## Soluble proteome of post-mortem human hippocampal CA1 from non-demented donors (lysis buffer extract) [1-107 of 4312]

Tissue punches from the CA1 field of the hippocampus, next to the subiculum, were taken from hippocampal slices frozen at autopsy from donors without dementia. Proteins were first extracted with a mild, detergent-free buffer that releases mainly cytoplasmic and loosely membrane-bound proteins. The tissue was then re-extracted with detergent, which is profiled separately. CA1 was chosen because it is affected early in Alzheimer's disease.

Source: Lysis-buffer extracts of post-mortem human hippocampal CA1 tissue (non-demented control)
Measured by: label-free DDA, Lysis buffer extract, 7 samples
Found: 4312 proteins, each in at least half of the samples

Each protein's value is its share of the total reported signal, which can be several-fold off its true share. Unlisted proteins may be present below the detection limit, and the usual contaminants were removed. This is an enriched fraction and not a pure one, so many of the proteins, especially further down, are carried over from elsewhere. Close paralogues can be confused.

{"symbol": "ENO1", "accession": "P06733", "description": "Alpha-enolase", "amount (ppm)": 31000, "annotated in": "cytoplasm and cell membrane"}
{"symbol": "PKM", "accession": "P14618", "description": "Pyruvate kinase PKM", "amount (ppm)": 22000, "annotated in": "cytoplasm and nucleus"}
{"symbol": "MAP2", "accession": "P11137", "description": "Microtubule-associated protein 2", "amount (ppm)": 21000, "annotated in": "cytoplasm and cytoskeleton"}
{"symbol": "CALM3", "accession": "P0DP25", "description": "Calmodulin-3", "amount (ppm)": 20000, "annotated in": "cytoplasm and cytoskeleton"}
{"symbol": "BASP1", "accession": "P80723", "description": "Brain acid soluble protein 1", "amount (ppm)": 19000, "annotated in": "cell membrane and cell projection"}
{"symbol": "GFAP", "accession": "P14136", "description": "Glial fibrillary acidic protein", "amount (ppm)": 18000, "annotated in": "cytoplasm"}
{"symbol": "NEFM", "accession": "P07197", "description": "Neurofilament medium polypeptide", "amount (ppm)": 17000, "annotated in": "cytoplasm and cytoskeleton"}
{"symbol": "GAPDH", "accession": "P04406", "description": "Glyceraldehyde-3-phosphate dehydrogenase", "amount (ppm)": 16000, "annotated in": "cytoplasm and cytosol"}
{"symbol": "ENO2", "accession": "P09104", "description": "Gamma-enolase", "amount (ppm)": 14000, "annotated in": "cytoplasm and cell membrane"}
{"symbol": "PEBP1", "accession": "P30086", "description": "Phosphatidylethanolamine-binding protein 1", "amount (ppm)": 14000, "annotated in": "cytoplasm"}
{"symbol": "SPTAN1", "accession": "Q13813", "description": "Spectrin alpha chain, non-erythrocytic 1", "amount (ppm)": 14000, "annotated in": "cytoplasm and cytoskeleton"}
{"symbol": "MAP1B", "accession": "P46821", "description": "Microtubule-associated protein 1B", "amount (ppm)": 12000, "annotated in": "cytoplasm and cytoskeleton"}
{"symbol": "YWHAZ", "accession": "P63104", "description": "14-3-3 protein zeta/delta", "amount (ppm)": 12000, "annotated in": "cytoplasm and melanosome"}
{"symbol": "MAP1A", "accession": "P78559", "description": "Microtubule-associated protein 1A", "amount (ppm)": 12000, "annotated in": "cytoplasm and cytoskeleton"}
{"symbol": "MAPT", "accession": "P10636", "description": "Microtubule-associated protein tau", "amount (ppm)": 11000, "annotated in": "cytoplasm and cytosol"}
{"symbol": "GAP43", "accession": "P17677", "description": "Neuromodulin", "amount (ppm)": 11000, "annotated in": "cell membrane and cell projection"}
{"symbol": "ALDOA", "accession": "P04075", "description": "Fructose-bisphosphate aldolase A", "amount (ppm)": 10000, "annotated in": "cytoplasm and myofibril"}
{"symbol": "YWHAE", "accession": "P62258", "description": "14-3-3 protein epsilon", "amount (ppm)": 8500, "annotated in": "nucleus and cytoplasm"}
{"symbol": "MT3", "accession": "P25713", "description": "Metallothionein-3", "amount (ppm)": 8300, "annotated in": ""}
{"symbol": "TMSB4X", "accession": "P62328", "description": "Thymosin beta-4", "amount (ppm)": 7000, "annotated in": "cytoplasm and cytoskeleton"}
{"symbol": "FABP5", "accession": "Q01469", "description": "Fatty acid-binding protein 5", "amount (ppm)": 6500, "annotated in": "cytoplasm and nucleus"}
{"symbol": "DPYSL2", "accession": "Q16555", "description": "Dihydropyrimidinase-related protein 2", "amount (ppm)": 6300, "annotated in": "cytoplasm and cytosol"}
{"symbol": "AHNAK", "accession": "Q09666", "description": "Neuroblast differentiation-associated protein AHNAK", "amount (ppm)": 6100, "annotated in": "nucleus"}
{"symbol": "TALDO1", "accession": "P37837", "description": "Transaldolase", "amount (ppm)": 5800, "annotated in": "nucleus and cytoplasm"}
{"symbol": "LDHB", "accession": "P07195", "description": "L-lactate dehydrogenase B chain", "amount (ppm)": 5700, "annotated in": "cytoplasm and mitochondrion"}
{"symbol": "PARK7", "accession": "Q99497", "description": "Parkinson disease protein 7", "amount (ppm)": 5500, "annotated in": "cell membrane and cytoplasm"}
{"symbol": "ALDOC", "accession": "P09972", "description": "Fructose-bisphosphate aldolase C", "amount (ppm)": 5400, "annotated in": ""}
{"symbol": "UCHL1", "accession": "P09936", "description": "Ubiquitin carboxyl-terminal hydrolase isozyme L1", "amount (ppm)": 5200, "annotated in": "cytoplasm and endoplasmic reticulum"}
{"symbol": "RPS8", "accession": "P62241", "description": "Small ribosomal subunit protein eS8", "amount (ppm)": 5000, "annotated in": "cytoplasm and membrane"}
{"symbol": "HSPE1", "accession": "P61604", "description": "10 kDa heat shock protein, mitochondrial", "amount (ppm)": 4900, "annotated in": "mitochondrion"}
{"symbol": "SNCG", "accession": "O76070", "description": "Gamma-synuclein", "amount (ppm)": 4500, "annotated in": "cytoplasm and perinuclear region"}
{"symbol": "MBP", "accession": "P02686", "description": "Myelin basic protein", "amount (ppm)": 4300, "annotated in": "myelin membrane and nucleus"}
{"symbol": "CNDP2", "accession": "Q96KP4", "description": "Cytosolic non-specific dipeptidase", "amount (ppm)": 4300, "annotated in": "cytoplasm"}
{"symbol": "TPI1", "accession": "P60174", "description": "Triosephosphate isomerase", "amount (ppm)": 4200, "annotated in": "cytoplasm"}
{"symbol": "CYCS", "accession": "P99999", "description": "Cytochrome c", "amount (ppm)": 4200, "annotated in": "mitochondrion"}
{"symbol": "SNCA", "accession": "P37840", "description": "Alpha-synuclein", "amount (ppm)": 4200, "annotated in": "cytoplasm and membrane"}
{"symbol": "GOT2", "accession": "P00505", "description": "Aspartate aminotransferase, mitochondrial", "amount (ppm)": 3900, "annotated in": "mitochondrion and cell membrane"}
{"symbol": "S100B", "accession": "P04271", "description": "Protein S100-B", "amount (ppm)": 3900, "annotated in": "cytoplasm and nucleus"}
{"symbol": "PALM", "accession": "O75781", "description": "Paralemmin-1", "amount (ppm)": 3700, "annotated in": "cell membrane and cell projection"}
{"symbol": "LMNB2", "accession": "Q03252", "description": "Lamin-B2", "amount (ppm)": 3600, "annotated in": "nucleus"}
{"symbol": "STMN1", "accession": "P16949", "description": "Stathmin", "amount (ppm)": 3600, "annotated in": "cytoplasm and cytoskeleton"}
{"symbol": "STIP1", "accession": "P31948", "description": "Stress-induced-phosphoprotein 1", "amount (ppm)": 3600, "annotated in": "cytoplasm and nucleus"}
{"symbol": "PLEC", "accession": "Q15149", "description": "Plectin", "amount (ppm)": 3500, "annotated in": "cytoplasm and cytoskeleton"}
{"symbol": "GOT1", "accession": "P17174", "description": "Aspartate aminotransferase, cytoplasmic", "amount (ppm)": 3500, "annotated in": "cytoplasm"}
{"symbol": "MDH2", "accession": "P40926", "description": "Malate dehydrogenase, mitochondrial", "amount (ppm)": 3500, "annotated in": "mitochondrion"}
{"symbol": "ANK2", "accession": "Q01484", "description": "Ankyrin-2", "amount (ppm)": 3400, "annotated in": "cytoplasm and cytoskeleton"}
{"symbol": "SPTBN1", "accession": "Q01082", "description": "Spectrin beta chain, non-erythrocytic 1", "amount (ppm)": 3400, "annotated in": "cytoplasm and cytoskeleton"}
{"symbol": "CFL1", "accession": "P23528", "description": "Cofilin-1", "amount (ppm)": 3300, "annotated in": "nucleus and cytoplasm"}
{"symbol": "MARCKS", "accession": "P29966", "description": "Myristoylated alanine-rich C-kinase substrate", "amount (ppm)": 3300, "annotated in": "cell membrane and cytoplasm"}
{"symbol": "MAP4", "accession": "P27816", "description": "Microtubule-associated protein 4", "amount (ppm)": 3200, "annotated in": "cytoplasm and cytoskeleton"}
{"symbol": "ANXA6", "accession": "P08133", "description": "Annexin A6", "amount (ppm)": 3200, "annotated in": "cytoplasm and melanosome"}
{"symbol": "MAP6", "accession": "Q96JE9", "description": "Microtubule-associated protein 6", "amount (ppm)": 3200, "annotated in": "cytoplasm and cytoskeleton"}
{"symbol": "AKAP12", "accession": "Q02952", "description": "A-kinase anchor protein 12", "amount (ppm)": 3100, "annotated in": "cytoplasm and cell cortex"}
{"symbol": "RTN4", "accession": "Q9NQC3", "description": "Reticulon-4", "amount (ppm)": 3100, "annotated in": "endoplasmic reticulum and cell membrane"}
{"symbol": "DBI", "accession": "P07108", "description": "Acyl-CoA-binding protein", "amount (ppm)": 3100, "annotated in": "endoplasmic reticulum and Golgi"}
{"symbol": "SOD1", "accession": "P00441", "description": "Superoxide dismutase [Cu-Zn]", "amount (ppm)": 3000, "annotated in": "cytoplasm and nucleus"}
{"symbol": "ALPL", "accession": "P05186", "description": "Alkaline phosphatase, tissue-nonspecific isozyme", "amount (ppm)": 3000, "annotated in": "cell membrane and extracellular vesicle membrane"}
{"symbol": "SFPQ", "accession": "P23246", "description": "Splicing factor, proline- and glutamine-rich", "amount (ppm)": 3000, "annotated in": "nucleus and cytoplasm"}
{"symbol": "AMPH", "accession": "P49418", "description": "Amphiphysin", "amount (ppm)": 2900, "annotated in": "cytoplasmic vesicle and secretory vesicle"}
{"symbol": "HPRT1", "accession": "P00492", "description": "Hypoxanthine-guanine phosphoribosyltransferase", "amount (ppm)": 2800, "annotated in": "cytoplasm"}
{"symbol": "SKP1", "accession": "P63208", "description": "S-phase kinase-associated protein 1", "amount (ppm)": 2800, "annotated in": ""}
{"symbol": "FABP3", "accession": "P05413", "description": "Fatty acid-binding protein, heart", "amount (ppm)": 2800, "annotated in": "cytoplasm"}
{"symbol": "NRGN", "accession": "Q92686", "description": "Neurogranin", "amount (ppm)": 2700, "annotated in": ""}
{"symbol": "TPPP", "accession": "O94811", "description": "Tubulin polymerization-promoting protein", "amount (ppm)": 2700, "annotated in": "Golgi and cytoplasm"}
{"symbol": "DLST", "accession": "P36957", "description": "Dihydrolipoyllysine-residue succinyltransferase component of 2-oxoglutarate dehydrogenase complex, mitochondrial", "amount (ppm)": 2700, "annotated in": "mitochondrion and nucleus"}
{"symbol": "NPEPPS", "accession": "P55786", "description": "Puromycin-sensitive aminopeptidase", "amount (ppm)": 2600, "annotated in": "cytoplasm and cytosol"}
{"symbol": "NCAM1", "accession": "P13591", "description": "Neural cell adhesion molecule 1", "amount (ppm)": 2600, "annotated in": "cell membrane and secreted"}
{"symbol": "SYN1", "accession": "P17600", "description": "Synapsin-1", "amount (ppm)": 2500, "annotated in": "synapse and Golgi"}
{"symbol": "GLUL", "accession": "P15104", "description": "Glutamine synthetase", "amount (ppm)": 2500, "annotated in": "cytoplasm and cytosol"}
{"symbol": "DLD", "accession": "P09622", "description": "Dihydrolipoyl dehydrogenase, mitochondrial", "amount (ppm)": 2500, "annotated in": "mitochondrion and nucleus"}
{"symbol": "VCAN", "accession": "P13611", "description": "Versican core protein", "amount (ppm)": 2500, "annotated in": "secreted and extracellular space"}
{"symbol": "EPB41L3", "accession": "Q9Y2J2", "description": "Band 4.1-like protein 3", "amount (ppm)": 2500, "annotated in": "cytoplasm and cytoskeleton"}
{"symbol": "MDH1", "accession": "P40925", "description": "Malate dehydrogenase, cytoplasmic", "amount (ppm)": 2400, "annotated in": "cytoplasm and cytosol"}
{"symbol": "TKT", "accession": "P29401", "description": "Transketolase", "amount (ppm)": 2300, "annotated in": ""}
{"symbol": "TXN", "accession": "P10599", "description": "Thioredoxin", "amount (ppm)": 2300, "annotated in": "nucleus and cytoplasm"}
{"symbol": "LDHA", "accession": "P00338", "description": "L-lactate dehydrogenase A chain", "amount (ppm)": 2200, "annotated in": "cytoplasm"}
{"symbol": "NME1", "accession": "P15531", "description": "Nucleoside diphosphate kinase A", "amount (ppm)": 2200, "annotated in": "cytoplasm and nucleus"}
{"symbol": "AQP4", "accession": "P55087", "description": "Aquaporin-4", "amount (ppm)": 2200, "annotated in": "cell membrane and basolateral cell membrane"}
{"symbol": "DDAH1", "accession": "O94760", "description": "N(G),N(G)-dimethylarginine dimethylaminohydrolase 1", "amount (ppm)": 2100, "annotated in": ""}
{"symbol": "STX1B", "accession": "P61266", "description": "Syntaxin-1B", "amount (ppm)": 2100, "annotated in": "membrane and nucleus"}
{"symbol": "HSP90B1", "accession": "P14625", "description": "Endoplasmin", "amount (ppm)": 2100, "annotated in": "endoplasmic reticulum and sarcoplasmic reticulum lumen"}
{"symbol": "SNAP25", "accession": "P60880", "description": "Synaptosomal-associated protein 25", "amount (ppm)": 2100, "annotated in": "cytoplasm and perinuclear region"}
{"symbol": "KTN1", "accession": "Q86UP2", "description": "Kinectin", "amount (ppm)": 2000, "annotated in": "endoplasmic reticulum"}
{"symbol": "AGO1", "accession": "Q9UL18", "description": "Protein argonaute-1", "amount (ppm)": 2000, "annotated in": "cytoplasm and p-body"}
{"symbol": "TPM3", "accession": "P06753", "description": "Tropomyosin alpha-3 chain", "amount (ppm)": 2000, "annotated in": "cytoplasm and cytoskeleton"}
{"symbol": "GPRIN1", "accession": "Q7Z2K8", "description": "G protein-regulated inducer of neurite outgrowth 1", "amount (ppm)": 2000, "annotated in": "cell membrane and cell projection"}
{"symbol": "PPIA", "accession": "P62937", "description": "Peptidyl-prolyl cis-trans isomerase A", "amount (ppm)": 1900, "annotated in": "cytoplasm and secreted"}
{"symbol": "PPP3R1", "accession": "P63098", "description": "Calcineurin subunit B type 1", "amount (ppm)": 1900, "annotated in": "cytoplasm and cytosol"}
{"symbol": "PGK1", "accession": "P00558", "description": "Phosphoglycerate kinase 1", "amount (ppm)": 1800, "annotated in": "cytoplasm and cytosol"}
{"symbol": "PYGB", "accession": "P11216", "description": "Glycogen phosphorylase, brain form", "amount (ppm)": 1800, "annotated in": ""}
{"symbol": "RTN1", "accession": "Q16799", "description": "Reticulon-1", "amount (ppm)": 1800, "annotated in": "endoplasmic reticulum and Golgi"}
{"symbol": "VIM", "accession": "P08670", "description": "Vimentin", "amount (ppm)": 1800, "annotated in": "cytoplasm and cytoskeleton"}
{"symbol": "CLTB", "accession": "P09497", "description": "Clathrin light chain B", "amount (ppm)": 1800, "annotated in": "cytoplasmic vesicle membrane and membrane"}
{"symbol": "LHPP", "accession": "Q9H008", "description": "Phospholysine phosphohistidine inorganic pyrophosphate phosphatase", "amount (ppm)": 1800, "annotated in": "cytoplasm and nucleus"}
{"symbol": "PSMB1", "accession": "P20618", "description": "Proteasome subunit beta type-1", "amount (ppm)": 1700, "annotated in": "cytoplasm and nucleus"}
{"symbol": "IMPA1", "accession": "P29218", "description": "Inositol monophosphatase 1", "amount (ppm)": 1700, "annotated in": "cytoplasm"}
{"symbol": "STX1A", "accession": "Q16623", "description": "Syntaxin-1A", "amount (ppm)": 1700, "annotated in": "cytoplasmic vesicle and secretory vesicle"}
{"symbol": "HSPD1", "accession": "P10809", "description": "60 kDa heat shock protein, mitochondrial", "amount (ppm)": 1700, "annotated in": "mitochondrion"}
{"symbol": "TPPP3", "accession": "Q9BW30", "description": "Tubulin polymerization-promoting protein family member 3", "amount (ppm)": 1700, "annotated in": "cytoplasm and cytoskeleton"}
{"symbol": "TPM4", "accession": "P67936", "description": "Tropomyosin alpha-4 chain", "amount (ppm)": 1700, "annotated in": "cytoplasm and cytoskeleton"}
{"symbol": "HSPA8", "accession": "P11142", "description": "Heat shock cognate 71 kDa protein", "amount (ppm)": 1700, "annotated in": "cytoplasm and melanosome"}
{"symbol": "NEFL", "accession": "P07196", "description": "Neurofilament light polypeptide", "amount (ppm)": 1700, "annotated in": "cell projection and axon"}
{"symbol": "LGALS1", "accession": "P09382", "description": "Galectin-1", "amount (ppm)": 1700, "annotated in": "secreted and extracellular space"}
{"symbol": "SNCB", "accession": "Q16143", "description": "Beta-synuclein", "amount (ppm)": 1600, "annotated in": "cytoplasm"}
{"symbol": "ALDH9A1", "accession": "P49189", "description": "4-trimethylaminobutyraldehyde dehydrogenase", "amount (ppm)": 1600, "annotated in": "cytoplasm and cytosol"}
{"symbol": "TBCA", "accession": "O75347", "description": "Tubulin-specific chaperone A", "amount (ppm)": 1600, "annotated in": "cytoplasm and cytoskeleton"}
{"symbol": "S100A13", "accession": "Q99584", "description": "Protein S100-A13", "amount (ppm)": 1600, "annotated in": "cytoplasm and secreted"}

Values are each protein's share of total measured intensity, not absolute amounts. Glycolytic enzymes (ENO1, PKM, GAPDH, ALDOA) rank high, together with neuronal cytoskeletal proteins such as MAP2, NEFM, MAP1A, MAP1B and tau (MAPT) and the astrocyte filament GFAP.